**Pyruvate oxidoreductase (Synthase) subunit beta (porB) in Methanococcus maripaludis**

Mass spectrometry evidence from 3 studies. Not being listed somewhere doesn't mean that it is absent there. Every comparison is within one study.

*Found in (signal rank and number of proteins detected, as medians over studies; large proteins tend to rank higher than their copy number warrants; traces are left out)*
  cultured cells | rank 140 of 730 (3 studies, 120 to 200)
  cultured cells (Methanococcus maripaludis with Desulfovibrio vulgaris) | rank 1200 of 3000 (1 study)

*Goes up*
  syntrophic coculture of Methanococcus maripaludis and Desulfovibrio vulgaris; HR2 coculture sample 300 vs ancestral coculture: 1.7× (n=5)
  syntrophic coculture of Methanococcus maripaludis and Desulfovibrio vulgaris; HR2 coculture sample 1000 vs ancestral coculture: 1.6× (n=5)